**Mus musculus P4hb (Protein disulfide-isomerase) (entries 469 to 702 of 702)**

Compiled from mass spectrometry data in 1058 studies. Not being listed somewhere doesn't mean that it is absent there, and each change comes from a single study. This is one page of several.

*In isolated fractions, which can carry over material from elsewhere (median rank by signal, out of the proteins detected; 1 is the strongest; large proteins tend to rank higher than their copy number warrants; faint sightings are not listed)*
- stem cells, chromatin [rank 200 of 4300 (1 study)]
- hepatocytes, culture medium [rank 110 of 1400 (1 study)]
- cancer-associated fibroblasts, culture medium [rank 180 of 3400 (1 study)]
- intestine, integral membranes [rank 140 of 1900 (1 study)]
- retina outer nuclear layer, outer nuclear layer [rank 180 of 3200 (1 study)]
- pancreatic stellate cells, culture medium [rank 52 of 260 (1 study)]
- spleen macrophages, culture medium [rank 54 of 280 (1 study)]
- small intestine, extracellular vesicles [rank 98 of 900 (1 study)]
- skeletal muscle, cytosol [rank 130 of 1500 (1 study)]
- lung, integral membranes [rank 160 of 2200 (1 study)]
- reprogrammed hepatocytes, culture medium [rank 140 of 1700 (1 study)]
- kidney tubular epithelial cells, mitochondria [rank 130 of 1400 (1 study)]
- pancreatic ductal adenocarcinoma cells, integrin adhesion complexes [rank 70 of 420 (1 study)]
- tail tendon, high salt/SDS extract [rank 120 of 1100 (1 study)]
- brown adipocytes, mitochondria [rank 200 of 3200 (1 study)]
- fibroblasts, culture medium [rank 150 of 1900 (2 studies, 63 to 250)]
- E0771 LM2 cells, plasma membrane [rank 210 of 3300 (1 study)]
- embryonic stem cells, cell surface [rank 120 of 1000 (1 study)]
- cortical cultures, culture medium [rank 190 of 2500 (1 study)]
- retina, membranes [rank 250 of 4200 (1 study)]
- frontal cortex, synaptosomes [rank 210 of 3000 (1 study)]
- bone marrow neutrophils, neutrophil extracellular traps [rank 260 of 4600 (1 study)]
- RAW264.7 cells, culture medium [rank 110 of 680 (1 study)]
- C2C12 myotubes, culture medium [rank 150 of 1200 (1 study)]
- striatum, synaptosomes [rank 390 of 7800 (1 study)]
- prostate organoids, culture medium [rank 76 of 280 (1 study)]
- mast cell intracellular traps, secretome [rank 95 of 440 (1 study)]
- 4T1 cells, extracellular vesicles [rank 150 of 1100 (1 study)]
- MC3T3-E1 cells, matrix vesicles [rank 180 of 1600 (1 study)]
- brain, membranes [rank 280 of 3800 (4 studies, 170 to 1100)]
- skeletal muscle, soluble fraction [rank 270 of 3100 (1 study)]
- T-cell blasts, exosomes [rank 270 of 3100 (1 study)]
- pancreatic cancer cells, cell surface [rank 120 of 590 (1 study)]
- brain, extracellular vesicles [rank 210 of 1700 (4 studies, 75 to 480)]
- kidney, mitochondria [rank 170 of 1100 (2 studies, 62 to 290)]
- cerebral cortex, synaptoneurosomes [rank 380 of 5500 (2 studies, 370 to 390)]
- embryonic fibroblasts, chromatin gradient fraction 2 [rank 230 of 1900 (1 study)]
- blood plasma, extracellular vesicles [rank 190 of 1200 (2 studies)]
- heart, membranes [rank 350 of 3800 (2 studies, 300 to 400)]
- cerebral cortex, synaptosomes [rank 460 of 6400 (2 studies, 190 to 720)]
- B16-F10 cells, extracellular vesicles [rank 220 of 1500 (1 study)]
- liver, extracellular vesicles [rank 210 of 1400 (1 study)]
- brain and spinal cord, myelin [rank 380 of 4400 (1 study)]
- M1 myeloid leukemia cells, cell surface [rank 160 of 800 (1 study)]
- heart, decellularized extracellular matrix [rank 300 of 2600 (1 study)]
- bone marrow, cytoplasm [rank 510 of 7300 (1 study)]
- liver, extracellular matrix [rank 330 of 2800 (1 study)]
- spleen, integral membranes [rank 300 of 2200 (1 study)]
- macrophages, ribosomes [rank 240 of 1400 (1 study)]
- prostate dorsolateral lobe, extracellular matrix [rank 220 of 1200 (1 study)]
- induced regulatory T cells, cell surface [rank 320 of 2400 (1 study)]
- skeletal muscle, integral membranes [rank 220 of 1100 (1 study)]
- pancreas, extracellular matrix-enriched fraction [rank 230 of 1200 (1 study)]
- inferior colliculus, synaptosome-enriched P2 fraction [rank 450 of 4700 (1 study)]
- cortical neurons, axons [rank 220 of 1100 (1 study)]
- cortical neuron soma, soma [rank 500 of 5800 (1 study)]
- bone marrow-derived macrophages, extracellular vesicles [rank 190 of 830 (1 study)]
- cortical neurons, membranes [rank 300 of 1900 (1 study)]
- brain, nucleus [rank 380 of 3100 (1 study)]
- embryonic stem cells, nuclear extract [rank 410 of 3200 (2 studies, 300 to 530)]
- hippocampus, FACS-sorted mossy fiber synaptosomes [rank 360 of 2400 (1 study)]
- hippocampus, synaptosomes [rank 460 of 3900 (6 studies, 78 to 1100)]
- brain endothelial cells, extracellular vesicles [rank 530 of 4900 (1 study)]
- striatum, crude synaptosomes [rank 220 of 830 (1 study)]
- heart, mitochondria [rank 330 of 1700 (5 studies, 300 to 620)]
- brain, myelin [rank 290 of 1300 (2 studies, 160 to 420)]
- heart, integral membranes [rank 270 of 1100 (1 study)]
- embryonic stem cells, nucleus [rank 610 of 5400 (2 studies, 220 to 1000)]
- skeletal muscle, myofibrillar fraction [rank 270 of 1100 (1 study)]
- forebrain, integral membranes [rank 380 of 1900 (1 study)]
- hippocampus, synaptic membranes [rank 460 of 2900 (1 study)]
- embryonic stem cells, mitotic chromosomes [rank 500 of 3100 (1 study)]
- spinal cord, insoluble fraction [rank 560 of 3800 (1 study)]
- brain, synaptoneurosomes [rank 590 of 4300 (1 study)]
- cerebellar neurons, axons [rank 300 of 1100 (1 study)]
- prefrontal cortex, synaptic membranes [rank 520 of 3100 (1 study)]
- heart left ventricle, soluble fraction [rank 580 of 3800 (1 study)]
- cerebral cortex, cytosol [rank 900 of 8200 (1 study)]
- B16-F1 cells, extracellular vesicles [rank 380 of 1500 (1 study)]
- dermal microvascular endothelial cells, extracellular vesicles [rank 580 of 3300 (1 study)]
- C2C12 cells, nucleus [rank 780 of 5800 (1 study)]
- striatum synaptosomes, synaptosomes [rank 520 of 2500 (1 study)]
- MC38 cells, culture medium [rank 440 of 1800 (1 study)]
- hippocampus, cytosol [rank 930 of 7800 (1 study)]
- brain, mitochondria [rank 520 of 2400 (3 studies, 490 to 540)]
- cerebellum, synaptic membranes [rank 590 of 3000 (1 study)]
- T-cell blasts, T-cell immunological synaptosomes [rank 630 of 3300 (1 study)]
- synaptosomes [rank 610 of 3000 (1 study)]
- B16-F1R2 cells, extracellular vesicles [rank 450 of 1500 (1 study)]
- hippocampus, P2 membrane fraction [rank 630 of 2900 (1 study)]
- early differentiated embryonic stem cells, chromatin [rank 780 of 4200 (1 study)]
- cortical neuron neurites, neurites [rank 990 of 4500 (1 study)]
- embryonic stem cells, chromatin [rank 2400 of 7900 (1 study)]

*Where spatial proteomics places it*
- endoplasmic reticulum [cortical neurons, primary neurons, kidney, liver, tibialis anterior muscle]
- endoplasmic reticulum and golgi apparatus [E14TG2a cells]

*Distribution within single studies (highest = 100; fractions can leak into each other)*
- 1-cell embryo 100, metaphase II oocytes 99, germinal vesicle oocytes 94, 2-cell embryo 78, down to morula 24
- liver 100, kidney 42, spleen 37, lung 34, down to telencephalon 22
- liver 100, kidney 35, brain 11
- intestinal crypt (Paneth cell-enriched) 100, intestinal villus 69, intestinal smooth muscle 21
- kidney 100, lung 78, spleen 30, thymus 21
- MII oocytes 100, late 1-cell embryo 98, 4-cell embryo 94, late 2-cell embryo 92, down to morula 31
- cultured microglia 100, BV-2 cells 65, microglia 45
- liver 100, kidney 33, brain 12
- liver 100, kidney 36, large intestine 32, skeletal muscle 30, down to brain 5
- paw skin 100, dorsal root ganglion 67, sciatic nerve 61, dorsal spinal cord 32
- fractions of 4T1 cells: motile vesicles 100, blebbisomes 17, 2800 g pellet 12, large extracellular vesicles 5, down to small extracellular vesicles 1

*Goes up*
- Lactobacillus reuteri lysate vs untreated, day 8 of differentiation, in 3T3-L1 adipocytes differentiated in culture: 1.6× (n=4)
- obese vs lean mice, ultracentrifugation-isolated AdEVs, in adipocyte-derived extracellular vesicles from epididymal white adipose tissue of male C57BL/6J mice, isolated by ultracentrifugation: 1.8× (n=4)
- day 17 vs day 15, in amniotic fluid of mouse fetuses: 2.7× (n=3)
- high-fat diet vs normal chow diet, in aorta arch of adult male Ldlr-/- mice: 1.5× (n=5)
- angiotensin II infusion vs saline, in aorta segments of adult male Apoe-/- mice: 1.7× (n=48)
- high-fat diet vs regular chow diet, 6 months, in aorta of Ldlr-deficient mice: 1.5× (n=4)
- LPS + IL-4 stimulation vs naive, in primary B cells from mouse lymph nodes, activated in culture: 1.5× (n=3)
- activated vs naive, in primary B cells from mouse lymph nodes: 1.7× (n=3)
- anti-CD40 + IL-4 (40 h) vs naive, in B cells purified from lymph nodes of adult C57BL/6 mice: 1.6× (n=3)
- anti-IgM (40 h) vs naive, in B cells purified from lymph nodes of adult C57BL/6 mice: 1.7× (n=3)
- anti-IgM + anti-CD40 (40 h) vs naive, in B cells purified from lymph nodes of adult C57BL/6 mice: 1.7× (n=3)
- anti-IgM + anti-CD40 + IL-4 (40 h) vs naive, in B cells purified from lymph nodes of adult C57BL/6 mice: 2× (n=3)
- anti-IgM + IL-4 (40 h) vs naive, in B cells purified from lymph nodes of adult C57BL/6 mice: 1.9× (n=3)
- 12 days after Trypanosoma brucei brucei infection vs before infection, in haptoglobin-knockout mice, in blood plasma of haptoglobin-knockout mice: 1.6× (n=3)
- Candida albicans infection (5 days) vs PBS injection, in flow-sorted bone marrow neutrophils of adult mice: 1.6× (n=3)
- Fa2h knockout vs wild type, at 13 months of age, in myelin purified from brains of mice: 1.3× (n=3)
- Emc3 knockout vs floxed control, in brown adipose tissue of mice: 1.6× (n=3)
- unstable plaque vs healthy plaque-free artery, in carotid artery and aortic vessel segments of ApoE-/- C57BL/6J mice on a high-fat diet after tandem stenosis surgery: 3.7× (n=8)
- CD3/CD28 activation for 24 h vs non-stimulated, empty vector, in primary CD4+ T cells from mice transduced with an empty vector: 1.5× (n=4)
- CD3/CD28 activation for 48 h vs non-stimulated, empty vector, in primary CD4+ T cells from mice transduced with an empty vector: 1.7× (n=4)
- neonatal vs normal-hearing adult, in cochleae of male BALB/c mice vs cochleae of adult male BALB/c mice: 2.3× (n=3)
- wild-type C. rodentium-attached cells (6 dpi) vs uninfected, in EpCAM+ colonic epithelial cells sorted from distal colon of C57BL/6 mice: 1.5× (n=3)
- CRM12 C. rodentium-attached cells (6 dpi) vs uninfected, in EpCAM+ colonic epithelial cells sorted from distal colon of C57BL/6 mice: 1.5× (n=3)
- lysolecithin lesion at 7 dpi vs no injection, in corpus callosum of mice: 1.7× (n=4)
- lysolecithin lesion at 14 dpi vs no injection, in corpus callosum of mice: 1.5× (n=5)
- CYLD-deficient vs wild-type, day 3 of reprogramming, in mouse embryonic fibroblasts and early iPSC colonies during reprogramming with Yamanaka factors: 1.8× (n=3)
- Dmxl1 and Dmxl2 double knockout vs control sgRNA, in conditioned Opti-MEM medium (secretome) of doxycycline-induced Cas9 mouse embryonic fibroblasts: 2× (n=5)
- 4 weeks high-fat diet then 4 weeks chow vs 8 weeks regular chow, in epididymal visceral white adipose tissue of mice: 1.5× (n=5)
- microgravity vs artificial 1 g, both during spaceflight, in femoral diaphysis of C57BL/6J mice flown on the International Space Station: 3.2× (n=5)
- Bud23 knockout (Mck-Cre) vs Cre-negative littermate control, in hearts of 26-day-old Bud23 fl/fl mice: 1.8× (n=3)
- heterozygous Chchd10 mutant knock-in vs wild type, in heart tissue of mice: 2.4× (n=4)
- cardiac-specific Cox10 knockout vs wild type, in heart of young mice: 1.3× (n=5)
- AAV wild-type Rbm20 vs PBS, in wild-type mice, in hearts of mice: 1.8× (n=4)
- Rbm20-R636Q homozygous (DCM) vs wild type, both given PBS, in hearts of mice: 1.7× (n=4)
- desmin knock-out vs wild type, in left ventricular cardiac tissue of six-month-old mice: 1.7× (n=5)
- high-fat diet-induced obesity vs chow-fed control, in inguinal white adipose tissue of adult male C57BL/6J mice: 1.8× (n=5)
- wild-type Citrobacter rodentium infection vs uninfected, in intestinal epithelial cells isolated from the colon of mice: 1.4× (n=2)
- differentiated enterocyte-like state (Wnt inhibition with IWP-2) vs crypt-like state (Wnt stimulation with CHIR99021), in mini-gut organoids grown from mouse Lgr5+ intestinal stem cells in Matrigel: 2.4× (n=3)
- differentiated enterocyte-like state (Wnt inhibition with IWP-2) vs crypt-like state (Wnt stimulation with CHIR99021), in culture medium of mini-gut organoids grown from mouse Lgr5+ intestinal stem cells: 1.5× (n=2)
- differentiated (Wnt inhibition, IWP-2) vs crypt-like (Wnt stimulation, CHIR99021), in mini-gut organoids grown in Matrigel from mouse Lgr5+ intestinal stem cells: 2.4× (n=3)
- DEN-induced tumor vs saline-treated liver, in mitochondria isolated from liver of adult C3H/HeJ mice: 2.8× (n=8)
- DEN-induced tumor vs nontumor tissue of DEN-treated mice, in mitochondria isolated from liver of adult C3H/HeJ mice: 2.7× (n=9)
- Apc/Smad4 intestinal cancer cachexia vs wild-type littermates, males, in liver of C57BL/6N-background mice: 1.4× (n=2)
- SEKI melanoma xenograft cachexia vs tumour-free controls, females, in liver of BALB/c nude mice: 1.6× (n=2)
- SEKI melanoma xenograft cachexia vs tumour-free controls, males, in liver of BALB/c nude mice: 1.5× (n=2)
- CDAHFD vs regular chow, in liver of mice: 1.7× (n=6)
- hepatocyte Tsc1 knockout with RagA GTP vs wild type, in livers of adult female mice after 24 h fasting: 1.4× (n=4)
- Western diet with sugar water vs low-fat control diet, in liver of adult male B6129SF1/J mice: 2.4× (n=10)
- hepatocyte-specific Atg7 knockout vs control, in cytoplasmic fraction of livers from 3-month-old C57BL/6 mice: 1.6×
- hepatocyte Atg7 knockout with p62 S351A vs control, in cytoplasmic fraction of livers from 3-month-old C57BL/6 mice: 1.7×
- IL-4 vs untreated, in cultured primary mouse mast cells: 1.5× (n=4)
- IL-4 and IL-33 vs untreated, in cultured primary mouse mast cells: 1.9× (n=4)
- IgE, IL-4 and IL-33 vs untreated, in cultured primary mouse mast cells: 1.9× (n=4)
- day 21 vs day 7 of osteogenic differentiation, in matrix vesicles isolated from extracellular matrix of MC3T3-E1 mouse osteoblast cultures: 1.4× (n=3)
- osmotic stress (sucrose 450 mosm/L, 24 h) vs control medium, both mock transfected, in mouse embryonic fibroblast (MEF) cells: 1.6× (n=5)
- 24 h activation with anti-CD3/CD28 vs resting, young mice, in naive CD4+ T cells purified from spleens of mice: 1.7× (n=3)
- postnatal day 5 vs day 2, in oocytes isolated from mouse ovaries: 2.4× (n=6)
- beta-cell Atg7 knockout vs littermate control, in islets of Langerhans from young adult mice: 2× (n=3)
- Maea conditional knockout (Vav1-Cre) vs wild type, in sorted blood reticulocytes of mice: 1.4× (n=2)
- Pkp2 conditional knockout vs control, in right ventricle of mice: 2× (n=5)
- old vs young mice, both on ad libitum diet, in skeletal muscle of mice: 1.6× (n=3)
- homozygous R349P desmin knock-in vs wild type, type I fibers, in laser-microdissected type I fibers of soleus and tibialis anterior muscle from mice: quantified only in HOM type I (n=3)
- zygotene vs leptotene spermatocytes, in sorted male germ cells from mouse testis: 1.6× (n=3)
- activated (CD11a-positive) vs control (CD11a-negative) CD4+ T cells, in wild-type mice, in flow-sorted splenic CD4+ T cells from Plasmodium chabaudi-infected mice at day 6 of infection: 1.7× (n=3)
- activated (CD11a-positive) vs control (CD11a-negative) CD4+ T cells, in P2rx7 knockout mice, in flow-sorted splenic CD4+ T cells from Plasmodium chabaudi-infected mice at day 6 of infection: 1.8× (n=3)
- smooth muscle-specific LRP1 knockout vs wild type, in superior mesenteric artery of 14-week-old mice: 1.7× (n=4)
- embryonic day 14.5 vs embryonic day 12.5, in laser-capture microdissected tail tendon bundles of C57BL/6 mouse embryos: 2.4× (n=3)
- female vs male, in young mice, in tear fluid of C57BL/6 mice: 1.6× (n=9)
- female vs male, in aged mice, in tear fluid of C57BL/6 mice: 2.4× (n=9)

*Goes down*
- 8-cell embryo vs 4-cell embryo, in mouse oocytes and preimplantation embryos: 2.3× (n=3)
- trametinib plus nintedanib (3 days) vs untreated, in secreted proteins in concentrated culture supernatant of mouse 9091 pancreatic cancer cells: 1.6× (n=3)
- blastocyst vs full-grown oocyte, in blastocysts from C57BL/6J female x PWK/PhJ male mice, cultured in vitro from 8-cell embryos vs full-grown oocytes of C57BL/6J female mice: 2.7× (n=2)
- 4 weeks vs 1 week of age, in brain of C57BL/6J mice: 1.5× (n=9)
- day 3 vs day 0 of reprogramming, wild-type, in mouse embryonic fibroblasts and early iPSC colonies during reprogramming with Yamanaka factors: 1.6× (n=3)
- day 3 vs day 0 of reprogramming, CYLD-deficient, in mouse embryonic fibroblasts and early iPSC colonies during reprogramming with Yamanaka factors: 1.6× (n=3)
- NOD vs B6 strain background, in mouse embryonic stem cell lines cultured in 2i medium without feeders: 1.4× (n=9)
- postnatal day 1 vs embryonic day 15.5, wild type, in whole lenses of postnatal day 1 C57BL/6J mice vs whole lenses of embryonic day 15.5 C57BL/6J mice: 1.4× (n=3)
- postnatal day 30 vs postnatal day 1, wild type, in whole lenses of postnatal day 30 C57BL/6J mice vs whole lenses of postnatal day 1 C57BL/6J mice: 1.6× (n=3)
- MC38 liver metastases vs intact liver, in decellularized and ECM-enriched liver of C57BL/6 mice: 2.3× (n=4)
- 4 weeks vs 1 week of age, in liver of C57BL/6J mice: 1.6× (n=10)
- liver-specific Lonp1 knockout vs wild type, in liver of mice: 1.7× (n=3)
- 32 °C vs 37 °C, both in 350 mOsm/l medium, in quiescent primary lung fibroblasts from mice, grown to confluence in culture: 1.5× (n=2)
- 4F mini-oocytes (day 21) vs in vivo fully grown oocytes, in oocyte-like cells (mini-oocytes) induced in culture from mouse embryonic stem cells vs fully grown oocytes collected from ovaries of mice: 1.7× (n=3)
- morula vs 8-cell embryo, in mouse oocytes and pre-implantation embryos, zona pellucida removed: 1.7× (n=2)

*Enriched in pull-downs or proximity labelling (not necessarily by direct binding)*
- with biotin-phenol vs without biotin-phenol, wild-type TBK1, in streptavidin pull-downs of protease-protected autophagosome content from APEX2-LC3B-expressing mouse embryonic fibroblasts: 4× (n=4, technical repeats)
- TurboID pull-down vs general negative control, in TurboID streptavidin pull-downs from mouse embryonic fibroblast cells: 2.2× (n=5)
- EU-labelled vs no-EU control, 2 h of NANOG degradation, in EU-RNA click-chemistry pull-downs from mouse embryonic stem cells: 2.6× (n=3)
- cilia-targeted BioID2 vs BioID2 alone, both wild type, in streptavidin pull-downs from biotin-labelled mouse IMCD3 cells: 3.1× (n=6, technical repeats)
- anti-Z-AAT immunoprecipitation in PiZ mice vs in wild-type mice, in anti-human alpha-1 antitrypsin immunoprecipitates from livers of male C57BL/6J mice: 3.8× (n=4)
- biotin added vs no biotin, after yeast cell uptake, in streptavidin pull-downs from mouse MuTuDC dendritic cells expressing TurboID-IRAP: 9.1× (n=4)
- APEX2-CCNF biotinylation with biotin-phenol vs without biotin-phenol, in streptavidin pull-downs from mouse N2a cells stably expressing myc-APEX2-CCNF: 11× (n=3)
- HA-FLAG-CCNF pull-down vs HA-FLAG-TBC1D7 pull-down, in anti-HA pull-downs from mouse N2a cells stably expressing HA-FLAG-tagged proteins: 2.1× (n=3)
- 3XFLAG-YAP pull-down vs 3XFLAG-Ruby pull-down, in anti-FLAG pull-downs from conditionally immortalized mouse podocytes (hsMPs) expressing 3XFLAG-tagged protein: quantified only in YAP bait (n=5)
- B2 SINE 5' fragment RNA pull-down vs biotin-only pull-down, in sciatic nerve axoplasm of mice, pulled down with biotinylated RNA: 3× (n=3)
- B2 SINE 3' fragment RNA pull-down vs biotin-only pull-down, in sciatic nerve axoplasm of mice, pulled down with biotinylated RNA: 2.7× (n=3)

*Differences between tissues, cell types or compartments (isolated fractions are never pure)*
- MoVes vs small EVs, in extracellular vesicles from mouse 4T1 breast cancer cells: 140× higher (n=3)
- MoVes vs large EVs, in extracellular vesicles from mouse 4T1 breast cancer cells: 17× higher (n=3)
- pericentric heterochromatin vs whole nuclei, brain, in Mus musculus brain: 240× lower (n=3)
- brain capillary fraction vs whole brain lysate, in Mus musculus: 2.4× higher (n=4)
- isolated brain endothelial cells vs full brain tissue, in Mus musculus: 3.1× higher (n=4)
- secretory progenitors and deep crypt secretory cells vs stem cells, in Mus musculus: 2.2× higher (n=3)
- tuft cells vs secretory progenitors and deep crypt secretory cells, in Mus musculus: 2.4× lower (n=3)
- cTECs vs mTECs, in Mus musculus: 1.3× lower (n=3)
- distal vs proximal colon epithelium, in Mus musculus: 1.9× lower (n=4)
- dorsal spinal cord vs dorsal root ganglia, in Mus musculus: 2× lower (n=6)
- heart vs skeletal muscle mitochondria, fed, in Mus musculus mitochondria: 11× lower (n=5)
- crypt region (Paneth cell-enriched) vs smooth muscle, in laser-capture microdissected regions of mouse small intestine: 4.5× higher (n=3)
- kidney vs liver, in Mus musculus mitochondria: 6.2× lower (n=5)
- kidney vs liver, in Mus musculus ribosomes: 4.6× lower (n=4)
- kidney vs brain, in Mus musculus: 3.1× higher (n=2)
- kidney vs brain, in Mus musculus: 2.7× higher (n=2)
- kidney vs liver, ZT4, in Mus musculus nuclear extract: 2× lower (n=3)
- kidney vs liver, ZT10, in Mus musculus nuclear extract: 2.5× lower (n=3)
- liver vs heart, in Mus musculus mitochondria: 87× higher (n=5)
- liver vs kidney, in Mus musculus: 2.2× higher (n=4)
- liver vs brain, in Mus musculus: 9.1× higher (n=2)
- pericentric heterochromatin vs whole nuclei, liver, in Mus musculus liver: 350× lower (n=3)
- liver vs brain, in Mus musculus: 8.1× higher (n=2)
- lung vs liver, in Mus musculus membranes: 6.1× lower (n=3)
- lung vs liver, ZT10, in Mus musculus nuclear extract: 2.3× lower (n=3)
- pDC vs cDC2, in Mus musculus: 1.6× higher (n=4)
- podocytes vs endothelial cells, in Mus musculus: 1.7× higher (n=5)
- epithelial cell-enriched fraction vs whole jejunum tissue, in Mus musculus: 2× higher (n=9)
- TIS vs parental cell lysate, in Mus musculus T-cell blasts: 3.5× lower (n=3)
- exosomes vs parental cell lysate, in Mus musculus T-cell blasts: 2.3× lower (n=3)
- tendon vs central muscle, in soleus muscle of mice, dissected into parts: 1.8× higher (n=4)
- tendon vs muscle-tendon junction, in soleus muscle of mice, dissected into parts: 1.7× higher (n=4)

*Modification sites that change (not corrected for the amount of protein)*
- S441 phosphorylation (P09103): wild-type ULK1 vs kinase-dead ULK1, in mouse embryonic fibroblast lysate immobilized on beads, on-bead in vitro kinase assay: 6.4× lower (n=3)